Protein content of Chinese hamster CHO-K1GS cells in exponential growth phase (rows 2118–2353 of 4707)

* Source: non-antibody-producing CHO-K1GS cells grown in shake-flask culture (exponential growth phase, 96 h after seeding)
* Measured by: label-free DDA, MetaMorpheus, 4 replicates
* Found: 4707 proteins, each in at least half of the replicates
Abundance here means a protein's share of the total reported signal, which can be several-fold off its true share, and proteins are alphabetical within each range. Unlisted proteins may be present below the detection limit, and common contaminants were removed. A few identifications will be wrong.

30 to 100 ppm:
{"symbol": "Acot13", "protein_id": "G3HDW4", "protein_name": "Acyl-CoA thioesterase 13"}
{"symbol": "Adgrg1", "protein_id": "G3I3K5", "protein_name": "Adhesion G-protein coupled receptor G1"}
{"symbol": "Adrm1", "protein_id": "G3HGW5", "protein_name": "Adhesion regulating molecule 1"}
{"symbol": "Aga", "protein_id": "G3HGM6", "protein_name": "Aspartylglucosaminidase"}
{"symbol": "Agpat4", "protein_id": "G3HGQ9", "protein_name": "1-acyl-sn-glycerol-3-phosphate acyltransferase delta"}
{"symbol": "Aip", "protein_id": "G3I3Z1", "protein_name": "AH receptor-interacting protein"}
{"symbol": "Alad", "protein_id": "G3HHZ9", "protein_name": "Delta-aminolevulinic acid dehydratase"}
{"symbol": "Ap3b1", "protein_id": "G3H316", "protein_name": "AP-3 complex subunit beta"}
{"symbol": "Ap3m1", "protein_id": "Q6V9Y0", "protein_name": "AP-3 complex subunit mu-1"}
{"symbol": "Apobec3b", "protein_id": "G3I2J2", "protein_name": "single-stranded DNA cytosine deaminase"}
{"symbol": "Arfip1", "protein_id": "G3HQA3", "protein_name": "Arfaptin-1"}
{"symbol": "Atp5if1", "protein_id": "G3H1Z3", "protein_name": "ATPase inhibitor, mitochondrial"}
{"symbol": "Bccip", "protein_id": "G3IGN7", "protein_name": "BRCA2 and CDKN1A-interacting protein"}
{"symbol": "Cc2d1b", "protein_id": "G3GVZ4", "protein_name": "Coiled-coil and C2 domain containing 1B"}
{"symbol": "Ccdc90b", "protein_id": "G3HUH9", "protein_name": "Coiled-coil domain containing 90B"}
{"symbol": "Chordc1", "protein_id": "G3I8H9", "protein_name": "Cysteine and histidine-rich domain-containing protein 1"}
{"symbol": "Cisd3", "protein_id": "G3H5V7", "protein_name": "CDGSH iron sulfur domain 3"}
{"symbol": "Cstf3", "protein_id": "G3GYX4", "protein_name": "Cleavage stimulation factor 77 kDa subunit"}
{"symbol": "Cul2", "protein_id": "G3HT32", "protein_name": "Cullin-2"}
{"symbol": "CUNH12orf43", "protein_id": "G3HI65", "protein_name": "Protein CUSTOS"}
{"symbol": "Dcn", "protein_id": "G3HJG6", "protein_name": "Decorin"}
{"symbol": "Ddr2", "protein_id": "G3HQK4", "protein_name": "receptor protein-tyrosine kinase"}
{"symbol": "Dynll2", "protein_id": "G3H1E5", "protein_name": "Dynein light chain"}
{"symbol": "Elovl5", "protein_id": "G3I5G5", "protein_name": "Elongation of very long chain fatty acids protein 5"}
{"symbol": "Emc4", "protein_id": "G3HIG8", "protein_name": "ER membrane protein complex subunit 4"}
{"symbol": "Ezh2", "protein_id": "G3GXG1", "protein_name": "Histone-lysine N-methyltransferase EZH2"}
{"symbol": "Fam3c", "protein_id": "G3IDN7", "protein_name": "Protein FAM3C"}
{"symbol": "Fut11", "protein_id": "G3GWP2", "protein_name": "Alpha-(1,3)-fucosyltransferase"}
{"symbol": "Gba", "protein_id": "G3HC47", "protein_name": "Glucosylceramidase"}
{"symbol": "Ggcx", "protein_id": "G3HPZ1", "protein_name": "Vitamin K-dependent gamma-carboxylase"}
{"symbol": "Gtf2f2", "protein_id": "G3H834", "protein_name": "General transcription factor IIF subunit 2"}
{"symbol": "Gtf2h4", "protein_id": "G3HQP3", "protein_name": "General transcription factor IIH subunit 4"}
{"symbol": "Gtpbp10", "protein_id": "G3HL83", "protein_name": "GTP-binding protein 10"}
{"symbol": "H671_1g2680", "protein_id": "G3IEU6", "protein_name": "Sorting nexin-7"}
{"symbol": "H671_3g9054", "protein_id": "G3I4H1", "protein_name": "mitogen-activated protein kinase"}
{"symbol": "H671_5g13839", "protein_id": "G3HW17", "protein_name": "Cell division cycle 5-like protein"}
{"symbol": "I79_000054", "protein_id": "G3GRB1", "protein_name": "Calpain-2 catalytic subunit"}
{"symbol": "I79_000080", "protein_id": "G3GRD7", "protein_name": "Rab3 GTPase-activating protein non-catalytic subunit"}
{"symbol": "I79_000302", "protein_id": "G3GRZ5", "protein_name": "Coiled-coil-helix-coiled-coil-helix domain-containing protein 6"}
{"symbol": "I79_000810", "protein_id": "G3GT36", "protein_name": "Nucleolar pre-ribosomal-associated protein 1"}
{"symbol": "I79_000842", "protein_id": "G3GT68", "protein_name": "Small ribosomal subunit protein bS6m"}
{"symbol": "I79_000934", "protein_id": "G3GTF3", "protein_name": "5'(3')-deoxyribonucleotidase, cytosolic type"}
{"symbol": "I79_001096", "protein_id": "G3GTV7", "protein_name": "Isobutyryl-CoA dehydrogenase, mitochondrial"}
{"symbol": "I79_001259", "protein_id": "G3GUA5", "protein_name": "Golgi reassembly-stacking protein 2"}
{"symbol": "I79_001339", "protein_id": "G3GUH7", "protein_name": "PHD finger protein 2"}
{"symbol": "I79_001497", "protein_id": "G3GUX2", "protein_name": "Exportin-7"}
{"symbol": "I79_001701", "protein_id": "G3GVG4", "protein_name": "MICAL-like protein 2"}
{"symbol": "I79_001717", "protein_id": "G3GVH8", "protein_name": "Protein flightless-1-like"}
{"symbol": "I79_001874", "protein_id": "G3GVW9", "protein_name": "Sorting nexin-5"}
{"symbol": "I79_001893", "protein_id": "G3GVY7", "protein_name": "Nardilysin"}
{"symbol": "I79_001985", "protein_id": "G3GW69", "protein_name": "Bcl-2-associated transcription factor 1"}
{"symbol": "I79_002177", "protein_id": "G3GWP7", "protein_name": "calcium/calmodulin-dependent protein kinase"}
{"symbol": "I79_002260", "protein_id": "G3GWX5", "protein_name": "ATPase WRNIP1"}
{"symbol": "I79_002367", "protein_id": "G3GX54", "protein_name": "Charged multivesicular body protein 6"}
{"symbol": "I79_002383", "protein_id": "G3GX68", "protein_name": "Nuclear protein localization protein 4-like"}
{"symbol": "I79_002386", "protein_id": "G3GX71", "protein_name": "Coiled-coil domain-containing protein 137"}
{"symbol": "I79_002899", "protein_id": "G3GYL9", "protein_name": "Formin-binding protein 4"}
{"symbol": "I79_002967", "protein_id": "G3GYR1", "protein_name": "Putative E3 ubiquitin-protein ligase HECTD3"}
{"symbol": "I79_003239", "protein_id": "G3GZH8", "protein_name": "Copine-4"}
{"symbol": "I79_003262", "protein_id": "G3GZG1", "protein_name": "Toll-like receptor 9"}
{"symbol": "I79_003347", "protein_id": "G3GZQ4", "protein_name": "Rab3 GTPase-activating protein catalytic subunit"}
{"symbol": "I79_003616", "protein_id": "G3H0G0", "protein_name": "Nucleolar protein 7"}
{"symbol": "I79_003815", "protein_id": "G3H0Z4", "protein_name": "MAX gene-associated protein"}
{"symbol": "I79_003882", "protein_id": "G3H158", "protein_name": "Thioredoxin domain-containing protein 15"}
{"symbol": "I79_003918", "protein_id": "G3H194", "protein_name": "Clathrin light chain"}
{"symbol": "I79_003963", "protein_id": "G3H1D8", "protein_name": "RNA-binding protein Musashi-like 2"}
{"symbol": "I79_004035", "protein_id": "G3H1K6", "protein_name": "Disintegrin and metalloproteinase domain-containing protein 9"}
{"symbol": "I79_004097", "protein_id": "G3H1R5", "protein_name": "VIP36-like protein"}
{"symbol": "I79_004121", "protein_id": "G3H1T8", "protein_name": "Alkylglycerone-phosphate synthase"}
{"symbol": "I79_004172", "protein_id": "G3H1Y0", "protein_name": "Protein 4.1"}
{"symbol": "I79_004263", "protein_id": "G3H292", "protein_name": "Ataxin-2"}
{"symbol": "I79_004556", "protein_id": "G3H2V3", "protein_name": "Acidic leucine-rich nuclear phosphoprotein 32 family member"}
{"symbol": "I79_004826", "protein_id": "G3H3H9", "protein_name": "Aminopeptidase B"}
{"symbol": "I79_005175", "protein_id": "G3H4H4", "protein_name": "Epidermal growth factor receptor substrate 15-like 1"}
{"symbol": "I79_005529", "protein_id": "G3H5E2", "protein_name": "Band 4.1-like protein 5"}
{"symbol": "I79_006290", "protein_id": "G3H7F9", "protein_name": "Sialic acid synthase"}
{"symbol": "I79_006369", "protein_id": "G3H7N4", "protein_name": "rRNA adenine N(6)-methyltransferase"}
{"symbol": "I79_006587", "protein_id": "G3H887", "protein_name": "Cat eye syndrome critical region protein 5-like"}
{"symbol": "I79_006636", "protein_id": "G3H8D6", "protein_name": "receptor protein-tyrosine kinase"}
{"symbol": "I79_007064", "protein_id": "G3H9J0", "protein_name": "F-actin-capping protein subunit alpha"}
{"symbol": "I79_007198", "protein_id": "G3H9W7", "protein_name": "Thyroid hormone receptor-associated protein 3"}
{"symbol": "I79_007495", "protein_id": "G3HAN9", "protein_name": "E3 ubiquitin-protein ligase"}
{"symbol": "I79_007512", "protein_id": "G3HAQ4", "protein_name": "Ubiquinol-cytochrome c reductase complex chaperone CBP3-like"}
{"symbol": "I79_007741", "protein_id": "G3HBB6", "protein_name": "1-acyl-sn-glycerol-3-phosphate acyltransferase epsilon"}
{"symbol": "I79_007998", "protein_id": "G3HC48", "protein_name": "Metaxin-1"}
{"symbol": "I79_008171", "protein_id": "G3HCG1", "protein_name": "Hepatoma-derived growth factor-related protein 2"}
{"symbol": "I79_008473", "protein_id": "G3HD94", "protein_name": "non-specific serine/threonine protein kinase"}
{"symbol": "I79_008810", "protein_id": "G3HE38", "protein_name": "Protein arginine N-methyltransferase 3"}
{"symbol": "I79_008836", "protein_id": "G3HE62", "protein_name": "Mitochondrial pyruvate carrier"}
{"symbol": "I79_009136", "protein_id": "G3HEY8", "protein_name": "Nucleotide exchange factor SIL1"}
{"symbol": "I79_009215", "protein_id": "G3HF60", "protein_name": "Glutathione peroxidase"}
{"symbol": "I79_009387", "protein_id": "G3HFM5", "protein_name": "Multidrug resistance-associated protein 1"}
{"symbol": "I79_009464", "protein_id": "G3HFU7", "protein_name": "Large ribosomal subunit protein uL22m"}
{"symbol": "I79_009480", "protein_id": "G3HFW3", "protein_name": "AT-rich interactive domain-containing protein 1B"}
{"symbol": "I79_010579", "protein_id": "G3HIV1", "protein_name": "protein-tyrosine-phosphatase"}
{"symbol": "I79_011067", "protein_id": "G3HK50", "protein_name": "Stromal interaction molecule 2"}
{"symbol": "I79_011090", "protein_id": "G3HK73", "protein_name": "Negative elongation factor A"}
{"symbol": "I79_011124", "protein_id": "G3HKA5", "protein_name": "Sorting nexin-2"}
{"symbol": "I79_011153", "protein_id": "G3HKD3", "protein_name": "Mitochondrial carrier-like 1"}
{"symbol": "I79_011218", "protein_id": "G3HKJ1", "protein_name": "Protein IWS1-like"}
{"symbol": "I79_011224", "protein_id": "G3HKJ6", "protein_name": "Myc box-dependent-interacting protein 1"}
{"symbol": "I79_011346", "protein_id": "G3HKW4", "protein_name": "Solute carrier family 12 member 4"}
{"symbol": "I79_011613", "protein_id": "G3HLM3", "protein_name": "Glycylpeptide N-tetradecanoyltransferase"}
{"symbol": "I79_011669", "protein_id": "G3HLS5", "protein_name": "Mitochondrial import receptor subunit TOM34"}
{"symbol": "I79_011702", "protein_id": "G3HLV8", "protein_name": "DnaJ-like subfamily C member 7"}
{"symbol": "I79_012023", "protein_id": "G3HMQ1", "protein_name": "5'-nucleotidase"}
{"symbol": "I79_012269", "protein_id": "G3HND2", "protein_name": "Histone deacetylase 6"}
{"symbol": "I79_012984", "protein_id": "G3HQ89", "protein_name": "V-type proton ATPase subunit E 1"}
{"symbol": "I79_012995", "protein_id": "G3HQ99", "protein_name": "Programmed cell death protein 10"}
{"symbol": "I79_013122", "protein_id": "G3HQL7", "protein_name": "Nuclear transcription factor Y subunit beta"}
{"symbol": "I79_013265", "protein_id": "G3HR05", "protein_name": "Condensin complex subunit 3"}
{"symbol": "I79_013431", "protein_id": "G3HRG4", "protein_name": "Testis-expressed sequence 10 protein"}
{"symbol": "I79_013510", "protein_id": "G3HRK5", "protein_name": "Cyclin-dependent kinase 2"}
{"symbol": "I79_013899", "protein_id": "G3HSQ5", "protein_name": "mRNA cap guanine-N7 methyltransferase"}
{"symbol": "I79_014025", "protein_id": "G3HT19", "protein_name": "Zinc finger CCHC domain-containing protein 3"}
{"symbol": "I79_014256", "protein_id": "G3HTM8", "protein_name": "Transmembrane emp24 domain-containing protein 7"}
{"symbol": "I79_014328", "protein_id": "G3HTU8", "protein_name": "galactokinase"}
{"symbol": "I79_014378", "protein_id": "G3HU10", "protein_name": "Prefoldin subunit 2"}
{"symbol": "I79_014545", "protein_id": "G3HUD6", "protein_name": "Golgi-associated PDZ and coiled-coil motif-containing protein"}
{"symbol": "I79_014652", "protein_id": "G3HUN9", "protein_name": "Parafibromin"}
{"symbol": "I79_014752", "protein_id": "G3HUX9", "protein_name": "Very-long-chain (3R)-3-hydroxyacyl-CoA dehydratase"}
{"symbol": "I79_014941", "protein_id": "G3HVF4", "protein_name": "WD repeat and SOF domain-containing protein 1"}
{"symbol": "I79_015014", "protein_id": "G3HVL6", "protein_name": "60S ribosomal protein L32"}
{"symbol": "I79_015313", "protein_id": "G3HWF6", "protein_name": "Protein FAM134A"}
{"symbol": "I79_015381", "protein_id": "G3HWJ7", "protein_name": "Protein scribble-like"}
{"symbol": "I79_015451", "protein_id": "G3HWT7", "protein_name": "FYVE and coiled-coil domain-containing protein 1"}
{"symbol": "I79_015459", "protein_id": "G3HWU6", "protein_name": "Ubiquilin-2"}
{"symbol": "I79_015477", "protein_id": "G3HWW4", "protein_name": "Neuropathy target esterase"}
{"symbol": "I79_015596", "protein_id": "G3HX77", "protein_name": "La-related protein 4"}
{"symbol": "I79_015674", "protein_id": "G3HXF2", "protein_name": "Ras-related protein Rab-23"}
{"symbol": "I79_015834", "protein_id": "G3HXS1", "protein_name": "Polycomb protein EED"}
{"symbol": "I79_015847", "protein_id": "G3HXT3", "protein_name": "Protein kinase C and casein kinase substrate in neurons protein 2"}
{"symbol": "I79_015874", "protein_id": "G3HXV9", "protein_name": "Golgi-specific brefeldin A-resistance guanine nucleotide exchange factor 1"}
{"symbol": "I79_015951", "protein_id": "G3HY34", "protein_name": "N-acetylglucosamine-1-phosphodiester alpha-N-acetylglucosaminidase"}
{"symbol": "I79_016018", "protein_id": "G3HY95", "protein_name": "Transformation/transcription domain-associated protein"}
{"symbol": "I79_016400", "protein_id": "G3HZA3", "protein_name": "Inhibitor of nuclear factor kappa-B kinase subunit alpha"}
{"symbol": "I79_016606", "protein_id": "G3HZU2", "protein_name": "non-specific serine/threonine protein kinase"}
{"symbol": "I79_016684", "protein_id": "G3I013", "protein_name": "Telomeric repeat-binding factor"}
{"symbol": "I79_016910", "protein_id": "G3I0M2", "protein_name": "Platelet-activating factor acetylhydrolase IB subunit alpha1"}
{"symbol": "I79_016947", "protein_id": "G3I0Q8", "protein_name": "Myosin-VI"}
{"symbol": "I79_017077", "protein_id": "G3I132", "protein_name": "Acetoacetyl-CoA synthetase"}
{"symbol": "I79_017886", "protein_id": "G3I385", "protein_name": "Cleavage and polyadenylation specificity factor subunit 4"}
{"symbol": "I79_018191", "protein_id": "G3I412", "protein_name": "45 kDa calcium-binding protein"}
{"symbol": "I79_018198", "protein_id": "G3I419", "protein_name": "tRNA pseudouridine synthase"}
{"symbol": "I79_018277", "protein_id": "G3I4A0", "protein_name": "Actin, gamma-enteric smooth muscle"}
{"symbol": "I79_018369", "protein_id": "G3I4I9", "protein_name": "Major vault protein"}
{"symbol": "I79_019013", "protein_id": "G3I6A1", "protein_name": "Selenoprotein N"}
{"symbol": "I79_019581", "protein_id": "G3I7T3", "protein_name": "Pre-mRNA 3'-end-processing factor FIP1"}
{"symbol": "I79_019624", "protein_id": "G3I7X3", "protein_name": "GTP-binding protein era-like"}
{"symbol": "I79_019776", "protein_id": "G3I8B3", "protein_name": "TATA-binding protein-associated factor 2N"}
{"symbol": "I79_019877", "protein_id": "G3I8K2", "protein_name": "Alpha-tectorin"}
{"symbol": "I79_019923", "protein_id": "G3I8P7", "protein_name": "N-acetylglucosamine-6-sulfatase"}
{"symbol": "I79_019957", "protein_id": "G3I8S9", "protein_name": "RNA binding protein fox-1 homolog"}
{"symbol": "I79_020019", "protein_id": "G3I8Y6", "protein_name": "Uncharacterized protein C4orf14-like"}
{"symbol": "I79_021338", "protein_id": "G3ICE3", "protein_name": "COP9 signalosome complex subunit 5"}
{"symbol": "I79_021415", "protein_id": "G3ICL7", "protein_name": "Voltage-gated potassium channel subunit beta-1"}
{"symbol": "I79_022093", "protein_id": "G3IEE6", "protein_name": "Spermidine synthase"}
{"symbol": "I79_022355", "protein_id": "G3IF42", "protein_name": "Carbonyl reductase"}
{"symbol": "I79_022576", "protein_id": "G3IFQ3", "protein_name": "ATP-dependent RNA helicase"}
{"symbol": "I79_022796", "protein_id": "G3IGB3", "protein_name": "ribonuclease P"}
{"symbol": "I79_023268", "protein_id": "G3IHH8", "protein_name": "Disintegrin and metalloproteinase domain-containing protein 17"}
{"symbol": "I79_023382", "protein_id": "G3IHS6", "protein_name": "Zinc finger protein 638"}
{"symbol": "I79_023569", "protein_id": "G3IIA1", "protein_name": "Methylosome protein WDR77"}
{"symbol": "I79_024017", "protein_id": "G3IJI2", "protein_name": "Protein FAM111A"}
{"symbol": "I79_024070", "protein_id": "G3IJN4", "protein_name": "Heparan sulfate 2-O-sulfotransferase 1"}
{"symbol": "I79_024108", "protein_id": "G3IJS1", "protein_name": "UPF0420 protein C16orf58-like"}
{"symbol": "I79_024137", "protein_id": "G3IJU9", "protein_name": "Pre-mRNA-splicing factor 38B"}
{"symbol": "I79_024752", "protein_id": "G3ILI6", "protein_name": "26S proteasome non-ATPase regulatory subunit 3"}
{"symbol": "I79_024870", "protein_id": "G3ILU8", "protein_name": "RNA polymerase II-associated protein 3"}
{"symbol": "I79_024914", "protein_id": "G3ILY8", "protein_name": "sn-1-specific diacylglycerol lipase ABHD11"}
{"symbol": "I79_024941", "protein_id": "G3IM13", "protein_name": "Calmodulin"}
{"symbol": "I79_025174", "protein_id": "G3IMN3", "protein_name": "Gamma-adducin"}
{"symbol": "I79_025752", "protein_id": "G3IP49", "protein_name": "Endoplasmic reticulum-Golgi intermediate compartment protein"}
{"symbol": "I79_025761", "protein_id": "G3IP58", "protein_name": "ATPase family AAA domain-containing protein 2"}
{"symbol": "I79_025823", "protein_id": "G3IPB7", "protein_name": "Golgi SNAP receptor complex member 2"}
{"symbol": "I79_026142", "protein_id": "G3IQ51", "protein_name": "mRNA turnover protein 4-like"}
{"symbol": "Ints11", "protein_id": "G3I420", "protein_name": "Integrator complex subunit 11"}
{"symbol": "Kdsr", "protein_id": "G3HD45", "protein_name": "3-dehydrosphinganine reductase"}
{"symbol": "Klc2", "protein_id": "G3I2F0", "protein_name": "Kinesin light chain"}
{"symbol": "Lgals8", "protein_id": "G3HWD9", "protein_name": "Galectin"}
{"symbol": "LOC100753254", "protein_id": "G3I5H1", "protein_name": "Glutathione S-transferase"}
{"symbol": "LOC100756430", "protein_id": "G3HAR3", "protein_name": "RNA-binding protein 12"}
{"symbol": "LOC100760352", "protein_id": "G3IEG2", "protein_name": "Serpin B6"}
{"symbol": "LOC100761465", "protein_id": "G3HLY8", "protein_name": "Cytochrome c oxidase assembly factor 3"}
{"symbol": "LOC100770067", "protein_id": "G3HP89", "protein_name": "GTP-binding nuclear protein Ran"}
{"symbol": "LOC103162614", "protein_id": "G3H7D1", "protein_name": "Guanine nucleotide-binding protein subunit gamma"}
{"symbol": "MAP2K1", "protein_id": "Q63980", "protein_name": "Dual specificity mitogen-activated protein kinase kinase 1"}
{"symbol": "Mfsd1", "protein_id": "G3I516", "protein_name": "Major facilitator superfamily domain-containing protein 1"}
{"symbol": "Mgat5", "protein_id": "G3GZF3", "protein_name": "alpha-1,6-mannosyl-glycoprotein 6-beta-N-acetylglucosaminyltransferase"}
{"symbol": "Micos10", "protein_id": "G3HU30", "protein_name": "MICOS complex subunit MIC10"}
{"symbol": "Mrpl23", "protein_id": "G3I4X1", "protein_name": "Large ribosomal subunit protein uL23m"}
{"symbol": "Mrps14", "protein_id": "G3GZL8", "protein_name": "28S ribosomal protein S14, mitochondrial"}
{"symbol": "Mrps33", "protein_id": "G3HGK4", "protein_name": "Small ribosomal subunit protein mS33"}
{"symbol": "Naa35", "protein_id": "G3IAW2", "protein_name": "N-alpha-acetyltransferase 35, NatC auxiliary subunit"}
{"symbol": "Ncbp2", "protein_id": "G3GSK1", "protein_name": "Nuclear cap-binding protein subunit 2"}
{"symbol": "Ndufa2", "protein_id": "G3I592", "protein_name": "NADH dehydrogenase [ubiquinone] 1 alpha subcomplex subunit 2"}
{"symbol": "Nop10", "protein_id": "G3HIG6", "protein_name": "Nucleolar protein 10"}
{"symbol": "Ntmt1", "protein_id": "G3IFV9", "protein_name": "N-terminal Xaa-Pro-Lys N-methyltransferase 1"}
{"symbol": "Nudt9", "protein_id": "G3IGY6", "protein_name": "ADP-ribose pyrophosphatase, mitochondrial"}
{"symbol": "Odr4", "protein_id": "G3GWV8", "protein_name": "Protein odr-4 homolog"}
{"symbol": "Pafah1b1", "protein_id": "G3HVB8", "protein_name": "Platelet-activating factor acetylhydrolase IB subunit alpha"}
{"symbol": "Paip1", "protein_id": "G3HMX7", "protein_name": "Polyadenylate-binding protein-interacting protein 1"}
{"symbol": "Pex3", "protein_id": "G3H6X1", "protein_name": "Peroxisomal assembly protein PEX3"}
{"symbol": "Phf6", "protein_id": "G3HGI3", "protein_name": "PHD finger protein 6"}
{"symbol": "Phyh", "protein_id": "G3GVQ7", "protein_name": "phytanoyl-CoA dioxygenase"}
{"symbol": "Pold2", "protein_id": "G3HMA2", "protein_name": "DNA polymerase delta subunit 2"}
{"symbol": "Polr2h", "protein_id": "G3I303", "protein_name": "DNA-directed RNA polymerases I, II, and III subunit RPABC3"}
{"symbol": "Pomgnt1", "protein_id": "G3GYN7", "protein_name": "Protein O-linked-mannose beta-1,2-N-acetylglucosaminyltransferase"}
{"symbol": "Ppil2", "protein_id": "G3HFY4", "protein_name": "RING-type E3 ubiquitin transferase"}
{"symbol": "Ppt1", "protein_id": "G3HN89", "protein_name": "Palmitoyl-protein thioesterase 1"}
{"symbol": "Psen1", "protein_id": "G3HNF2", "protein_name": "Presenilin"}
{"symbol": "Ptcd1", "protein_id": "G3I386", "protein_name": "Pentatricopeptide repeat-containing protein 1"}
{"symbol": "Rab33b", "protein_id": "G3HAT4", "protein_name": "RAB33B, member RAS oncogene family"}
{"symbol": "Rnf20", "protein_id": "G3HJY1", "protein_name": "E3 ubiquitin protein ligase"}
{"symbol": "Rpp40", "protein_id": "G3GZ25", "protein_name": "Ribonuclease P protein subunit p40"}
{"symbol": "Rrm2", "protein_id": "G3I2K8", "protein_name": "Ribonucleoside-diphosphate reductase subunit M2"}
{"symbol": "Scamp5", "protein_id": "G3I831", "protein_name": "Secretory carrier-associated membrane protein"}
{"symbol": "Sema3b", "protein_id": "G3H8C9", "protein_name": "Semaphorin-3B"}
{"symbol": "Setd3", "protein_id": "G3HIW3", "protein_name": "protein-histidine N-methyltransferase"}
{"symbol": "Sf3b4", "protein_id": "G3H2U6", "protein_name": "Splicing factor 3B subunit 4"}
{"symbol": "Slc33a1", "protein_id": "G3H231", "protein_name": "Acetyl-coenzyme A transporter 1"}
{"symbol": "Srbd1", "protein_id": "G3GV59", "protein_name": "S1 RNA binding domain 1"}
{"symbol": "Stk4", "protein_id": "G3HLS6", "protein_name": "Serine/threonine-protein kinase 4"}
{"symbol": "Timm10b", "protein_id": "G3IDF3", "protein_name": "Mitochondrial import inner membrane translocase subunit"}
{"symbol": "Tmed3", "protein_id": "G3GTA9", "protein_name": "Transmembrane emp24 domain-containing protein 3"}
{"symbol": "Tmed4", "protein_id": "G3HMB2", "protein_name": "Transmembrane emp24 domain-containing protein 4"}
{"symbol": "Tmf1", "protein_id": "G3GS63", "protein_name": "TATA element modulatory factor"}
{"symbol": "Tollip", "protein_id": "G3I557", "protein_name": "Toll-interacting protein"}
{"symbol": "Top3b", "protein_id": "G3HFY0", "protein_name": "DNA topoisomerase"}
{"symbol": "Trmt6", "protein_id": "G3GSC9", "protein_name": "tRNA (adenine(58)-N(1))-methyltransferase non-catalytic subunit TRM6"}
{"symbol": "Tubg1", "protein_id": "G3HLY0", "protein_name": "Tubulin gamma chain"}
{"symbol": "Ufsp2", "protein_id": "G3I3L7", "protein_name": "Ufm1-specific protease 2"}
{"symbol": "Washc2", "protein_id": "G3HVM3", "protein_name": "Protein FAM21"}
{"symbol": "Wipi2", "protein_id": "G3GVD7", "protein_name": "WD repeat domain phosphoinositide-interacting protein 2"}
{"symbol": "Zc3hc1", "protein_id": "G3GZ63", "protein_name": "Nuclear-interacting partner of ALK"}
{"symbol": "Znf592", "protein_id": "G3I9M0", "protein_name": "Zinc finger protein 592"}